== Oryza sativa L-ascorbate peroxidase (OsJ_07113) [A3A7Y3] ==

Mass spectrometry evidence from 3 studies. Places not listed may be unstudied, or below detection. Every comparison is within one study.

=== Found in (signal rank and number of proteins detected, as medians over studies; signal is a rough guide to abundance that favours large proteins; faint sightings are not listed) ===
  leaf; no. 2700 of 7800 (3 studies, 330 to 3600)
  seed; no. 3700 of 6000 (1 study)

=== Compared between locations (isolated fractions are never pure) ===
  seed vs leaf [Oryza sativa]: 1.8× lower (n=3)